SNX15 (Sorting nexin 15), Chlorocebus sabaeus [A0A0D9R5F3]

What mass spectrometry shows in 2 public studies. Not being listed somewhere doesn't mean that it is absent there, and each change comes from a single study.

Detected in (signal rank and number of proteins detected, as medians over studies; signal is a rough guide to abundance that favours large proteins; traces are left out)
Vero E6 cells	#1500 of 4000 (1 study)
Vero E6 cells (Chlorocebus sabaeus with Severe acute respiratory syndrome coronavirus 2)	#2200 of 4300 (1 study)
COS-7 cells	#4600 of 7900 (1 study)